Phosphoglucomutase-like protein 5 (Pgm5) in Mus musculus

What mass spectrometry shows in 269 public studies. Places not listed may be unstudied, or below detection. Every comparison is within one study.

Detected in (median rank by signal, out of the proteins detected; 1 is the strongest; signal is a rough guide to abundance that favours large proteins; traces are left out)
* large intestine | no. 74 of 7300 (1 study)
* superior mesenteric artery | no. 50 of 2400 (1 study)
* thoracic aorta | no. 80 of 4400 (2 studies, 55 to 100)
* aortic root | no. 60 of 2400 (1 study)
* small mesenteric artery | no. 42 of 1100 (1 study)
* aorta | no. 110 of 2800 (6 studies, 72 to 220)
* middle cerebral artery | no. 75 of 1100 (1 study)
* colon | no. 140 of 3300 (12 studies, middle half 110 to 230)
* cecum | no. 170 of 4200 (1 study)
* small intestine | no. 210 of 6000 (2 studies, 150 to 270)
* aortic arch | no. 120 of 1700 (3 studies, 89 to 140)
* colon (Mus musculus with Citrobacter rodentium) | no. 200 of 4700 (1 study)
* carotid artery | no. 55 of 300 (1 study)
* distal colon | no. 270 of 6000 (1 study)
* stomach | no. 330 of 7700 (3 studies, 89 to 370)
* intestinal smooth muscle | no. 120 of 960 (1 study)
* ileum | no. 160 of 1600 (3 studies, 72 to 540)
* lens fiber cells | no. 200 of 2300 (1 study)
* ileum (Mus musculus with Schistosoma mansoni) | no. 140 of 1100 (1 study)
* right atrium | no. 380 of 5500 (2 studies, 360 to 410)
* left atrium | no. 380 of 5300 (2 studies, 370 to 390)
* circle of Willis | no. 340 of 4000 (1 study)
* proximal colon | no. 450 of 5900 (1 study)
* cortical thymic epithelial cells | no. 320 of 2900 (1 study)
* back skin dermis | no. 260 of 1900 (1 study)
* soleus muscle | no. 410 of 4200 (7 studies, 200 to 1100)
* diaphragm | no. 520 of 6100 (1 study)
* heart infarct border zone | no. 360 of 2900 (1 study)
* right ventricle | no. 540 of 4800 (4 studies, 470 to 700)
* seminal vesicle | no. 190 of 560 (1 study)
* C2C12 myotubes | no. 520 of 3700 (4 studies, 380 to 860)
* flexor digitorum brevis muscle | no. 350 of 1700 (1 study)
* jejunum | no. 600 of 4500 (4 studies, 180 to 800)
* heart left ventricle | no. 450 of 2500 (8 studies, middle half 410 to 550)
* left ventricle | no. 640 of 4700 (6 studies, 420 to 1000)
* heart | no. 550 of 3400 (36 studies, middle half 440 to 820)
* prostate | no. 540 of 3100 (2 studies, 490 to 600)
* cardiomyocytes | no. 450 of 1800 (3 studies, 300 to 510)
* astrocytes | no. 900 of 6800 (2 studies, 640 to 1200)
* intestine | no. 870 of 6000 (4 studies, 450 to 2400)
* cardiac outflow tract | no. 890 of 6200 (1 study)
* muscle stem cells | no. 870 of 5900 (2 studies, 290 to 1500)
* C2C12 cells | no. 1000 of 7200 (1 study)
* extensor digitorum longus muscle | no. 870 of 3400 (2 studies, 580 to 1200)
* skeletal muscle | no. 860 of 3200 (14 studies, middle half 420 to 1400)
* ear dermis | no. 680 of 2000 (1 study)
* lung | no. 1200 of 5800 (17 studies, middle half 800 to 1600)
* cerebrospinal fluid | no. 720 of 2100 (2 studies, 460 to 990)
* gastrocnemius muscle | no. 950 of 3400 (5 studies, 270 to 1700)
* tibialis anterior muscle | no. 750 of 2000 (3 studies, 650 to 1000)
* ovary | no. 1500 of 6900 (2 studies, 1200 to 1700)
* brain endothelial cells | no. 1100 of 3700 (6 studies, 270 to 1500)
* skeletal muscle fibers | no. 760 of 1800 (1 study)
* forebrain | no. 1600 of 7600 (1 study)
* muscle-tendon junction | no. 1100 of 3400 (1 study)
* pelvis | no. 1500 of 6100 (1 study)
* sciatic nerve | no. 1700 of 7000 (3 studies, 1100 to 4500)
* liver sinusoidal endothelial cells | no. 1600 of 6500 (1 study)
* paw skin | no. 1700 of 6900 (2 studies, 1400 to 2000)
* IMG microglial cells | no. 1900 of 8100 (1 study)
* subcutaneous white adipose tissue | no. 1700 of 6100 (3 studies, 260 to 2100)
* Hepa 1-6 cells | no. 1900 of 7800 (1 study)
* muscle | no. 1300 of 3500 (2 studies, 700 to 1900)
* gonadal adipose tissue | no. 1800 of 6400 (1 study)
* thymus | no. 2000 of 7900 (2 studies)
* alveolar type 2 cells | no. 1400 of 3700 (1 study)
* spinal cord neural stem cells | no. 1600 of 5400 (1 study)
* epididymal white adipose tissue | no. 1700 of 5500 (4 studies, 240 to 4000)
* tendon | no. 1400 of 3600 (1 study)
* embryo head | no. 2000 of 7400 (1 study)
* forearm bone | no. 1900 of 6400 (1 study)
* liver endothelial cells | no. 1600 of 4100 (1 study)
* cortical astrocytes | no. 2000 of 6500 (1 study)
* femur | no. 2000 of 6200 (1 study)
* kidney glomerulus | no. 2500 of 8800 (1 study)
* somites | no. 2400 of 7500 (1 study)
* blood myeloid cells | no. 2100 of 6000 (1 study)
* tail tendon | no. 1300 of 2300 (1 study)
* quadriceps muscle | no. 1900 of 4700 (2 studies, 1600 to 2200)
* rectus femoris muscle | no. 1500 of 2700 (1 study)
* dorsal root ganglion | no. 2700 of 8800 (2 studies, 2600 to 2800)
* skin | no. 2200 of 5500 (2 studies, 1300 to 3000)
* triceps brachii muscle | no. 1300 of 2000 (1 study)
* gonadal white adipocytes | no. 2600 of 7600 (1 study)
* calvaria | no. 2200 of 4600 (1 study)
* subcutaneous adipose tissue | no. 2500 of 6200 (2 studies, 2000 to 3000)
* spleen | no. 2900 of 7800 (6 studies, 1300 to 4600)
* glomeruli | no. 3200 of 9700 (1 study)
* liver | no. 2500 of 5900 (22 studies, middle half 850 to 3700)
* neuroblastoma tumor | no. 3000 of 8200 (2 studies, 710 to 5300)
* primary myoblasts | no. 2600 of 6000 (1 study)
* mammary xenograft tumor (Homo sapiens with Mus musculus) | no. 3000 of 8100 (1 study)
* macrophages | no. 2500 of 5500 (2 studies, 2400 to 2600)
* cerebral cortex | no. 2800 of 6500 (2 studies, 1700 to 3900)
* colon epithelial cells | no. 3100 of 7700 (1 study)
* forepaw | no. 2100 of 3500 (1 study)
* sublingual gland | no. 2300 of 3900 (1 study)
* spinal cord | no. 2200 of 3500 (3 studies, 1400 to 2600)
* back skin | no. 2300 of 3600 (1 study)
* visceral adipose tissue | no. 3000 of 6300 (2 studies, 2300 to 3700)
* gastric epithelial cells | no. 2500 of 4400 (1 study)
* cerebellum | no. 3100 of 6600 (3 studies, 3100 to 3400)
* calvarial osteoblasts | no. 2700 of 4800 (1 study)
* brain | no. 3100 of 6400 (12 studies, middle half 1900 to 4000)
* adipose tissue | no. 3200 of 6500 (1 study)
* anterior presomitic mesoderm | no. 3400 of 7500 (1 study)
* prefrontal cortex | no. 3100 of 6200 (1 study)
* brown adipose tissue | no. 3000 of 5300 (6 studies, 350 to 4200)
* posterior presomitic mesoderm | no. 3600 of 7400 (1 study)
* submandibular gland | no. 2600 of 3900 (1 study)
* kidney | no. 3500 of 6700 (10 studies, middle half 2900 to 4000)
* spinal cord stem cell cultures | no. 3100 of 4900 (1 study)
* colon epithelium (Mus musculus with Citrobacter rodentium) | no. 3600 of 6300 (1 study)
* N9 microglia | no. 3600 of 6300 (1 study)
* midbrain | no. 3200 of 5100 (1 study)
* hippocampus | no. 3800 of 6800 (5 studies, 1200 to 4600)
* mast cells | no. 3700 of 6600 (1 study)
* glomerulus | no. 4100 of 7200 (2 studies, 4000 to 4100)
* pancreatic epithelial cells | no. 3500 of 5400 (1 study)
* microglia | no. 4600 of 8000 (2 studies, 3000 to 6300)
* NSC-34 cells | no. 4200 of 6300 (1 study)
* striatum | no. 4800 of 7700 (2 studies, 4600 to 5100)
* cortex | no. 4500 of 6700 (1 study)
* testis | no. 5300 of 8400 (3 studies, 1400 to 6800)
* thalamus | no. 5900 of 8800 (1 study)

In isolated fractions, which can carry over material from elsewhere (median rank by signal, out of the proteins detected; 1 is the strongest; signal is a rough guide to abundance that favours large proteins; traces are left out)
* skeletal muscle, soluble fraction | no. 93 of 3100 (1 study)
* urinary bladder, integral membranes | no. 150 of 1800 (1 study)
* heart left ventricle, soluble fraction | no. 270 of 3800 (1 study)
* small intestine, extracellular vesicles | no. 140 of 900 (1 study)
* gonadal white adipocytes, culture medium | no. 420 of 6900 (1 study)
* C2C12 cells, cytoplasm | no. 470 of 6900 (1 study)
* heart, membranes | no. 430 of 4900 (1 study)
* skeletal muscle, insoluble fraction | no. 290 of 1800 (1 study)
* brain microvessels, microvascular fragments | no. 810 of 9100 (1 study)
* gastrocnemius muscle, soluble fraction | no. 580 of 4300 (1 study)
* cultured cancer cell lines, extracellular vesicles | no. 390 of 1400 (1 study)
* tail tendon, soluble fraction | no. 760 of 2600 (1 study)
* lung, nuclear extract | no. 2000 of 7400 (1 study)

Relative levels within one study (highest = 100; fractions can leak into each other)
* left atrium 100, right atrium 86, right ventricle 48, left ventricle 28
* intestinal smooth muscle 100, intestinal crypt (Paneth cell-enriched) 4, intestinal villus 3
* large intestine 100, stomach 98, heart 59, small intestine 38, down to brain 3
* sciatic nerve 100, dorsal spinal cord 89, paw skin 39, dorsal root ganglion 30
* somites 100, anterior presomitic mesoderm 50, posterior presomitic mesoderm 41
* cerebellum 100, olfactory bulb 85, septum 83, hippocampus 80, down to striatum 49

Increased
* C. rodentium-attached vs non-attached cells, wild-type infection at 6 dpi, in EpCAM+ colonic epithelial cells sorted from distal colon of C57BL/6 mice: 3.1x (n=3)
* C. rodentium-attached vs non-attached cells, CRM12 infection at 6 dpi, in EpCAM+ colonic epithelial cells sorted from distal colon of C57BL/6 mice: 2.8x (n=3)
* lysolecithin lesion at 14 dpi vs no injection, in corpus callosum of mice: 2.5x (n=5)
* heterozygous Chchd10 mutant knock-in vs wild type, in heart tissue of mice: 1.8x (n=4)
* AAV wild-type Rbm20 vs PBS, in wild-type mice, in hearts of mice: 1.8x (n=4)
* Rbm20-R636Q homozygous (DCM) vs wild type, both given PBS, in hearts of mice: 1.7x (n=4)
* Rbm20 P635L knock-in vs wild type, in NP-40 soluble fraction of left ventricles of 14-17 week old mice: 1.7x (n=6)
* Rbm20 R636Q knock-in vs wild type, in NP-40 soluble fraction of left ventricles of 14-17 week old mice: 1.8x (n=6)
* ovariectomy with vehicle vs intact mice with vehicle, in MM134 human lobular carcinoma cell xenograft tumours grown intraductally in mouse mammary glands: 2.2x (n=5)
* 24 h 2D culture of primary hepatocytes vs whole liver, in primary hepatocytes isolated from liver of adult male C57BL/6NTac mice and 2D-cultured vs liver of adult male C57BL/6NTac mice: quantified only in Cultured 24 h (n=8)
* 8 weeks vs 4 weeks of age, in spleen of C57BL/6J mice: 1.6x (n=10)
* young plasma sEV injection vs PBS injection, in testis of 21-month-old male C57BL/6J mice: 2x (n=4)
* exercise training vs sedentary, in triceps muscle of mice: 1.7x (n=5)

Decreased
* high-fat diet vs normal chow diet, in aorta arch of adult male Ldlr-/- mice: 1.9x (n=5)
* angiotensin II infusion vs saline, in aorta segments of adult male Apoe-/- mice: 3.3x (n=48)
* angiotensin II infusion vs saline, in aorta segments of adult male Ldlr-/- mice: 3.4x (n=48)
* high-fat diet vs regular chow diet, 6 months, in aorta of Ldlr-deficient mice: 3x (n=4)
* sorafenib vs DMSO, in C2C12 mouse myotubes: 9.1x (n=3)
* unstable plaque vs healthy plaque-free artery, in carotid artery and aortic vessel segments of ApoE-/- C57BL/6J mice on a high-fat diet after tandem stenosis surgery: 6.4x (n=8)
* Pex2 knockout vs control, in cerebellum of 10-day-old mice: 1.6x (n=5)
* medium from Atg7 knockout adipocytes vs medium from wild type adipocytes, both on high-fat diet, in medium conditioned for 24 h by gonadal white adipose tissue adipocytes from high-fat-diet-fed mice: 2.1x (n=4)
* wild-type Citrobacter rodentium infection vs uninfected, in intestinal epithelial cells isolated from the colon of mice: 2.7x (n=2)
* Foxn1 overexpression vs GFP control, both in hypoxia, in cultured mouse keratinocytes co-cultured with dermal fibroblasts: 2.1x
* 4 weeks vs 1 week of age, in kidney of C57BL/6J mice: 1.5x (n=10)
* hepatocyte Tsc1 knockout with RagA GTP vs wild type, in livers of adult female mice after 24 h fasting: 1.8x (n=4)
* high-fat diet vs normal chow diet, in liver of mice: 1.6x (n=8)
* bleomycin-induced fibrosis at day 28 vs healthy day 0, in lung tissue of mice: 1.8x (n=4)
* Pkp2 conditional knockout vs control, in right ventricle of mice: 1.5x (n=5)
* 4 weeks vs 1 week of age, in spleen of C57BL/6J mice: 3.7x (n=10)
* smooth muscle-specific LRP1 knockout vs wild type, in superior mesenteric artery of 14-week-old mice: 5.9x (n=4)

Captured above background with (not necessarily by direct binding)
* PROX1 pull-down vs IgG control, in chromatin immunoprecipitates from formaldehyde-crosslinked liver of C57BL/6N mice: quantified only in PROX1 (n=4)

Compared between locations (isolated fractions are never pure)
* isolated brain endothelial cells vs full brain tissue, in Mus musculus: 39x higher (n=4)
* cerebellum vs frontal cortex, in Mus musculus: 1.7x higher (n=8)
* distal vs proximal colon epithelium, in Mus musculus: 2x higher (n=4)
* dorsal spinal cord vs dorsal root ganglia, in Mus musculus: 3x higher (n=6)
* crypt region (Paneth cell-enriched) vs smooth muscle, in laser-capture microdissected regions of mouse small intestine: 25x lower (n=3)
* left atrium vs left ventricle, in heart tissue of mice: 3.1x higher (n=3)
* right atrium vs right ventricle, in heart tissue of mice: 1.7x higher (n=3)
* epithelial cell-enriched fraction vs whole jejunum tissue, in Mus musculus: 6.6x lower (n=9)